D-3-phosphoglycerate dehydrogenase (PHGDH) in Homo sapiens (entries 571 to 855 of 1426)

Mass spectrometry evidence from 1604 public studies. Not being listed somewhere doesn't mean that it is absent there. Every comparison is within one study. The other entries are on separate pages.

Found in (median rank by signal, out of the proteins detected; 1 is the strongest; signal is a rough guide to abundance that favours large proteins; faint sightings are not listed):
- JSQ-3 cells	#590 of 3300 (1 study)
- renal proximal tubular epithelial cells (Homo sapiens with BK polyomavirus)	#900 of 7500 (1 study)
- A549 cells (Homo sapiens with Influenza A virus)	#960 of 8600 (3 studies, 860 to 1500)
- articular cartilage	#640 of 3800 (2 studies, 250 to 1000)
- Capan-2 cells	#620 of 3600 (2 studies, 400 to 840)
- urine	#460 of 2000 (5 studies, 240 to 1600)
- podocytes	#540 of 2700 (2 studies, 530 to 550)
- lymph node perfusate	#400 of 1500 (1 study)
- femoral artery	#640 of 3600 (1 study)
- thyroid gland	#670 of 4000 (3 studies, 640 to 670)
- intermediate monocytes	#680 of 4100 (1 study)
- MCF7 and T47D cells	#920 of 7400 (1 study)
- melanoma tumor	#560 of 2700 (1 study)
- occipital artery	#700 of 4200 (1 study)
- H226 cells	#610 of 3100 (1 study)
- iPSC-derived skeletal muscle cells	#370 of 1200 (1 study)
- A549-ACE2 cells	#820 of 5700 (3 studies, 87 to 1100)
- ovarian clear cell carcinoma cells	#850 of 6100 (1 study)
- HPNE cells	#770 of 4900 (1 study)
- small airway	#560 of 2600 (1 study)
- adipose-derived stem cells	#610 of 3100 (1 study)
- H292 cells	#450 of 1700 (1 study)
- lymphoblastoid cells	#670 of 3600 (2 studies, 580 to 770)
- kidney	#610 of 3000 (9 studies, middle half 480 to 650)
- semen	#300 of 720 (1 study)
- NCM460 cells	#410 of 1300 (1 study)
- Huh1 cells	#860 of 5900 (2 studies, 410 to 1300)
- A549-ACE2 cells (Homo sapiens with Severe acute respiratory syndrome coronavirus 2)	#850 of 5700 (3 studies, 88 to 1100)
- soleus muscle	#860 of 5800 (1 study)
- 3D bone model	#660 of 3300 (1 study)
- BT-549 cells	#870 of 5900 (4 studies, 550 to 1900)
- HPDE cells	#570 of 2500 (1 study)
- CD4+ T cells	#1000 of 7700 (3 studies, 340 to 1000)
- MDA-MB-231 cells	#800 of 4900 (23 studies, middle half 440 to 1300)
- gingival fibroblasts (Homo sapiens with Human alphaherpesvirus 1)	#820 of 5200 (1 study)
- lens	#360 of 980 (1 study)
- A549-ACE2 cells (Homo sapiens with Severe acute respiratory syndrome-related coronavirus)	#870 of 5700 (1 study)
- LM3 cells	#840 of 5300 (1 study)
- HUVEC	#850 of 5400 (6 studies, 330 to 3000)
- esophageal epithelium	#580 of 2500 (1 study)
- T cells	#710 of 3700 (5 studies, 230 to 900)
- intervertebral disc	#430 of 1400 (1 study)
- LM2 cells	#1000 of 7400 (1 study)
- SCaBER cells	#870 of 5400 (1 study)
- pancreatic β-like cell spheroids	#580 of 2400 (1 study)
- sweat	#360 of 920 (2 studies, 350 to 370)
- BJ fibroblasts	#590 of 2500 (1 study)
- thymus	#660 of 3100 (1 study)
- low-density neutrophils	#680 of 3200 (1 study)
- myoblasts	#620 of 2700 (2 studies, 380 to 860)
- leukemic stem/progenitor cells	#1100 of 7800 (1 study)
- NUGC-4 cells	#580 of 2300 (1 study)
- SK-OV-3 cells	#710 of 3400 (6 studies, 180 to 2800)
- ABC-1 cells	#700 of 3300 (1 study)
- mitral valve	#660 of 3000 (1 study)
- A549 cells (Homo sapiens with Influenza B virus)	#890 of 5300 (1 study)
- iPSC-derived astrocytes	#1000 of 6800 (4 studies, 120 to 1700)
- Caki-1 cells	#580 of 2300 (2 studies, 570 to 600)
- NCI-H1975 cells	#910 of 5500 (2 studies, 580 to 1200)
- fibroblastic foci	#640 of 2700 (1 study)
- lung tumor	#850 of 4700 (5 studies, 840 to 2300)
- lymphoma cell lines	#1200 of 9100 (1 study)
- sural nerve	#380 of 920 (1 study)
- EOL-1 cells	#950 of 5900 (1 study)
- breast cell lines	#610 of 2300 (1 study)
- tear fluid	#660 of 2700 (6 studies, 220 to 850)
- liver metastasis	#1100 of 7000 (1 study)
- chorionic villi	#500 of 1500 (1 study)
- retina	#820 of 4100 (2 studies, 640 to 990)
- thyroid	#560 of 1900 (3 studies, 400 to 1200)
- differentiated SH-SY5Y cells	#470 of 1300 (1 study)
- activated CD4+ T cells	#760 of 3400 (1 study)
- hair shaft	#270 of 440 (1 study)
- ocular surface	#520 of 1600 (1 study)
- cholangiocytes	#1100 of 7500 (1 study)
- HMEC-1 cells	#750 of 3300 (1 study)
- bronchial epithelial cells	#790 of 3700 (3 studies, 760 to 1000)
- glomerulus	#650 of 2500 (2 studies, 590 to 700)
- Huh-7 Lunet cells	#680 of 2700 (1 study)
- C-33 A cells	#480 of 1400 (1 study)
- H1299 cells	#1100 of 7300 (3 studies, 760 to 1400)
- Huh7 cells (Homo sapiens with Zika virus)	#560 of 1800 (1 study)
- OPM-2 cells	#1200 of 8100 (1 study)
- mature monocyte-derived dendritic cells (Homo sapiens with human herpesvirus 2)	#820 of 3800 (1 study)
- mammary epithelial and breast cancer cell lines	#870 of 4300 (1 study)
- epidermal keratinocytes	#730 of 2900 (3 studies, 210 to 1800)
- induced regulatory T cells	#800 of 3500 (1 study)
- SeAx cells	#800 of 3500 (1 study)
- lung endothelial cells	#1300 of 8500 (1 study)
- low-grade serous ovarian cancer cells	#800 of 3400 (1 study)
- cultured adipocytes	#1100 of 6000 (1 study)
- umbilical vein endothelial cells	#880 of 4100 (6 studies, 140 to 980)
- vertebra bone marrow	#1000 of 5400 (1 study)
- subplate	#400 of 830 (1 study)
- SCC13 cells	#910 of 4400 (1 study)
- gastric tumor stroma	#550 of 1500 (1 study)
- medulla-derived Silk-Ovarioids	#340 of 580 (1 study)
- CFPAC-1 cells	#660 of 2200 (2 studies, 470 to 850)
- SCC61 cells	#810 of 3300 (1 study)
- monocytes (Homo sapiens with Zika virus)	#760 of 2800 (1 study)
- BxPC-3 cells	#820 of 3300 (3 studies, 610 to 830)
- granulosa cells	#900 of 4000 (4 studies, 570 to 1000)
- vertebra	#1100 of 5700 (1 study)
- monocytes	#770 of 2900 (4 studies, 510 to 920)
- myospheres	#710 of 2500 (1 study)
- 3D intestinal model	#470 of 1100 (1 study)
- K029A cells	#1200 of 6600 (1 study)
- upper respiratory tract swabs (Homo sapiens with Severe acute respiratory syndrome coronavirus 2)	#500 of 1200 (1 study)
- pelvis bone marrow	#1100 of 5500 (1 study)
- peripheral blood leukemia cells	#1100 of 5600 (3 studies, 910 to 1100)
- kidney endothelial cells	#1300 of 8500 (1 study)
- right atrium	#1100 of 5200 (2 studies, 960 to 1200)
- olfactory mucosa	#850 of 3300 (1 study)
- Huh7 cells (Homo sapiens with Poliovirus)	#620 of 1800 (1 study)
- peripheral blood AML blasts	#1100 of 5500 (1 study)
- pancreatic tumor	#1100 of 5100 (4 studies, 640 to 1500)
- myotubes	#740 of 2500 (3 studies, 640 to 840)
- OSU-CLL cells	#440 of 840 (1 study)
- lymph node	#670 of 2000 (1 study)
- bile	#680 of 2000 (2 studies, 610 to 750)
- AML blasts	#1200 of 5800 (2 studies, 490 to 1800)
- mammary xenograft tumor (Homo sapiens with Mus musculus)	#1400 of 8300 (1 study)
- liver endothelial cells	#1400 of 8400 (1 study)
- bronchial epithelial cells (Homo sapiens with Severe acute respiratory syndrome-related coronavirus)	#1100 of 5400 (1 study)
- tubulointerstitium	#550 of 1300 (1 study)
- BPH1 cells	#620 of 1600 (1 study)
- monocyte-derived mature dendritic cells	#980 of 3900 (1 study)
- H1944 cells	#810 of 2700 (1 study)
- induced hepatocytes	#1200 of 5900 (1 study)
- bronchial epithelial cells (Homo sapiens with Severe acute respiratory syndrome coronavirus 2)	#1200 of 5400 (1 study)
- skull bone marrow	#1000 of 4300 (1 study)
- cartilage	#400 of 620 (1 study)
- metastatic pancreatic ductal adenocarcinoma tumor	#1300 of 7000 (1 study)
- PANC-1 and stellate cell co-culture	#760 of 2200 (1 study)
- intervertebral disc (Homo sapiens with Mycobacterium tuberculosis)	#610 of 1400 (1 study)
- colon	#1100 of 4300 (8 studies, middle half 730 to 1600)
- CD8+ T cells	#850 of 2600 (3 studies, 160 to 1200)
- carotid atherosclerotic plaque	#910 of 3000 (2 studies, 570 to 1300)
- mammary gland	#510 of 950 (1 study)
- cortex-derived Silk-Ovarioids	#400 of 580 (1 study)
- alveolar type 2 epithelial cells	#850 of 2600 (1 study)
- iPSC-derived macrophages	#1200 of 5300 (3 studies, 1000 to 2700)
- honeycomb cyst airway	#1000 of 3500 (1 study)
- synovial membrane	#1400 of 7000 (1 study)
- A549 cells (Homo sapiens with Human adenovirus C serotype 5)	#1300 of 5600 (1 study)
- lung	#1000 of 3400 (9 studies, middle half 810 to 1200)
- blood outgrowth endothelial cells	#1600 of 8300 (1 study)
- seminal vesicle	#750 of 1800 (1 study)
- endothelial cells	#910 of 2700 (2 studies, 350 to 1500)
- placenta	#800 of 2100 (2 studies, 270 to 1300)
- brain microvascular endothelial cells	#1200 of 4900 (5 studies, 880 to 3700)
- thrombus	#860 of 2300 (1 study)
- acute myeloid leukemia cells	#1200 of 4300 (1 study)
- HepaRG cells	#850 of 2200 (3 studies, 630 to 1300)
- pancreatic ductal adenocarcinoma cells	#690 of 1400 (1 study)
- H1688 cells	#840 of 2200 (1 study)
- SF188 cells	#950 of 2800 (1 study)
- glioblastoma stem cells	#980 of 2900 (2 studies, 680 to 1300)
- left atrium	#1300 of 5300 (1 study)
- A549 cells (Homo sapiens with Severe acute respiratory syndrome coronavirus 2)	#1200 of 4100 (4 studies, 780 to 3100)
- SK-BR-3 cells	#1400 of 5600 (3 studies, 730 to 1800)
- monocyte-derived mature dendritic cells (Homo sapiens with Human alphaherpesvirus 1)	#1200 of 3900 (1 study)
- aortic valve	#1100 of 3800 (1 study)
- Huh7 cells (Homo sapiens with Dengue virus)	#790 of 1800 (1 study)
- fibroblasts (Homo sapiens with Human betaherpesvirus 5)	#1500 of 6900 (1 study)
- monocyte-derived mature dendritic cells (Homo sapiens with Human alphaherpesvirus 2)	#1200 of 3900 (1 study)
- skull	#1200 of 4200 (2 studies, 940 to 1500)
- metastatic tumor	#880 of 2100 (1 study)
- cardiac endothelial cells	#1800 of 8400 (1 study)
- mature monocyte-derived dendritic cells (Homo sapiens with human herpesvirus 1)	#1200 of 3800 (1 study)
- tear fluid and conjunctival cells	#640 of 1100 (1 study)
- macrophages	#1200 of 3600 (2 studies, 650 to 1700)
- valve interstitial cells	#1700 of 7600 (1 study)
- gingiva	#760 of 1400 (1 study)
- HGEK-16 gingival keratinocytes (Homo sapiens with Aggregatibacter actinomycetemcomitans)	#1200 of 3300 (1 study)
- lung airway cells	#770 of 1500 (1 study)
- saliva	#700 of 1200 (1 study)
- pancreatic neuroendocrine neoplasm	#1700 of 7000 (1 study)
- RERF-LC-KJ cells	#1200 of 3300 (1 study)
- mature monocyte-derived dendritic cells	#1200 of 3800 (1 study)
- colorectal tumor	#1300 of 4000 (5 studies, 570 to 2500)
- OKF6/TERT1 cells	#1300 of 4100 (1 study)
- OE33 cells	#1400 of 4600 (2 studies, 960 to 1800)
- 3D intestinal model (Homo sapiens with Entamoeba histolytica)	#720 of 1200 (1 study)
- Caki-2 cells	#1200 of 3300 (1 study)
- jejunal mucosa	#1700 of 6400 (1 study)
- peripheral blood leukocytes	#1300 of 4100 (1 study)
- oral squamous cell carcinoma	#1400 of 4600 (1 study)
- astrocytes (Homo sapiens with Severe acute respiratory syndrome coronavirus 2)	#1600 of 5600 (1 study)
- follicular fluid	#650 of 980 (1 study)
- gingival crevicular fluid (Homo sapiens with microbial community)	#1000 of 2500 (1 study)
- amniotic fluid cells	#880 of 1800 (3 studies, 690 to 1100)
- GAMG cells	#1800 of 7000 (2 studies, 1100 to 2400)
- ascending colon	#1000 of 2300 (1 study)
- gastric tumor tissue immune cells	#850 of 1600 (1 study)
- left atrial appendage	#990 of 2200 (1 study)
- SiHa cells	#810 of 1400 (1 study)
- HGEK-16 gingival keratinocytes (Homo sapiens with Aggregatibacter aphrophilus)	#1200 of 3300 (1 study)
- CD8+ T cell clones	#1200 of 2800 (1 study)
- peripheral blood mononuclear cells	#1700 of 6300 (3 studies, 1600 to 2300)
- MUTZ-3 cells	#1400 of 4200 (1 study)
- HGEK-16 gingival keratinocytes (Homo sapiens with Aggregatibacter aphrophilus with Aggregatibacter actinomycetemcomitans)	#1300 of 3300 (1 study)
- umbilical cord blood	#1000 of 2200 (1 study)
- pelvis	#1600 of 5400 (1 study)
- HCCLM3 cells	#1700 of 5800 (1 study)
- ECRF24 cells	#1300 of 3300 (1 study)
- colorectal adenoma	#1600 of 5200 (2 studies, 1400 to 1800)
- astrocytes (Homo sapiens with Human immunodeficiency virus 1 with Severe acute respiratory syndrome coronavirus 2)	#1700 of 5600 (1 study)
- epiretinal membrane	#760 of 1200 (1 study)
- urothelial tumor cells	#1400 of 3700 (1 study)
- CD4+CCR6+ T cells	#1600 of 5000 (1 study)
- monocyte-derived macrophages	#1700 of 5800 (5 studies, 1100 to 2200)
- SD-1 cells	#1700 of 5700 (1 study)
- dermal microvascular endothelial cells	#1900 of 6700 (2 studies, 1200 to 2600)
- HPAF-II cells	#1200 of 2700 (3 studies, 850 to 1200)
- heart left ventricle	#1900 of 6800 (2 studies, 1400 to 2300)
- alveoli	#860 of 1400 (1 study)
- head and neck squamous cell carcinoma tumor	#2200 of 9200 (1 study)
- cultured breast cell line	#1900 of 6900 (1 study)
- transplanted colon organoids	#1600 of 4700 (1 study)
- pancreatic tumor epithelium	#1300 of 3200 (1 study)
- pleura	#1700 of 5500 (1 study)
- tonsil	#1400 of 3600 (2 studies, 1100 to 1700)
- epithelial cells	#1300 of 2900 (1 study)
- bile duct	#1700 of 4600 (1 study)
- HGEK-16 gingival keratinocytes	#1400 of 3100 (1 study)
- MDA-MB-435 cells	#1100 of 2000 (1 study)
- rectal cancer	#1500 of 4000 (1 study)
- T2 cells	#1700 of 4700 (1 study)
- WI-38 cells	#1200 of 2500 (1 study)
- oral squamous cell carcinoma tissue	#1000 of 1700 (1 study)
- mature scar	#930 of 1400 (1 study)
- RPTEC/TERT1 cells	#1400 of 3300 (2 studies, 1400 to 1500)
- surgical drain fluid	#1000 of 1700 (1 study)
- 1411H cells	#1200 of 2100 (1 study)
- naive T cells	#1900 of 5400 (1 study)
- skeletal muscle fibers	#1500 of 3200 (1 study)
- TEX cells	#2100 of 6800 (1 study)
- CD3+ T cells	#1400 of 3100 (1 study)
- urothelial tumoroids	#1600 of 3800 (1 study)
- CuFi-5 cells	#1600 of 3700 (1 study)
- carotid artery	#1200 of 2200 (1 study)
- SKOV3-IP1 cells	#2100 of 6300 (1 study)
- JHOC-5 cells	#2300 of 6900 (2 studies, 1000 to 3500)
- germinal vesicle oocytes	#2100 of 6000 (1 study)
- adrenal gland	#2200 of 6300 (3 studies, 860 to 2900)
- epithelium overlying fibroblastic foci	#1400 of 2500 (1 study)
- right atrial appendage	#1800 of 3900 (1 study)
- colon mucosa	#1600 of 3300 (3 studies, 1100 to 1600)
- PL45 cells	#1400 of 2500 (1 study)
- circulating osteoprogenitor cells	#1500 of 2900 (1 study)
- tumor-associated macrophages	#2000 of 4700 (2 studies, 1700 to 2200)
- endothelial colony forming cells	#2600 of 8300 (1 study)
- skin-derived mast cells	#1800 of 4100 (1 study)
- ileum	#1700 of 3500 (1 study)
- HBLAK cells	#1400 of 2400 (1 study)
- QH cells	#1800 of 3500 (1 study)
- pancreatic ductal adenocarcinoma xenograft (Homo sapiens with Mus musculus)	#1600 of 2800 (1 study)
- heart	#1800 of 3600 (2 studies, 680 to 3000)
- sputum	#1400 of 2200 (2 studies, 1300 to 1600)
- paraganglioma	#1800 of 3500 (1 study)
- H1975 cells	#1700 of 3000 (1 study)
- LS1034 cells	#2700 of 7900 (1 study)
- N/TERT-1 keratinocytes	#2600 of 6900 (1 study)
- blood neutrophils	#2000 of 4000 (6 studies, 1700 to 2800)
- blastocyst	#2400 of 5800 (1 study)
- blood	#1900 of 3400 (1 study)
- left ventricle	#2300 of 5000 (5 studies, 2100 to 2700)
- EGI-1 cells	#2500 of 5800 (1 study)
- H441 cells	#2900 of 7600 (1 study)
- SCC-25 cells	#1900 of 3300 (1 study)
- placental villi	#1900 of 3200 (1 study)
- sonicate fluid	#1800 of 2700 (1 study)
- myocardium	#1900 of 2800 (1 study)
- intracellular in epithelial cells (Pseudomonas aeruginosa with Homo sapiens)	#2300 of 4200 (1 study)
- conventional CD4+ T cells	#2000 of 3000 (1 study)
- left ventricle myocardium	#1900 of 2800 (1 study)
- skeletal muscle	#2500 of 4700 (3 studies, 1500 to 2700)
- imBMEP-A cells	#2100 of 3500 (1 study)
- neutrophils	#2000 of 3000 (4 studies, 1300 to 3000)
- iPSC-derived microglia	#3000 of 6700 (2 studies, 2700 to 3400)
- coronary artery endothelial cells	#2600 of 4800 (2 studies, 2200 to 2900)
- interventricular septum	#2800 of 5400 (1 study)
- placental villi (Homo sapiens with Zika virus)	#2200 of 3200 (1 study)
- NCI-H2030 cells	#2800 of 5000 (1 study)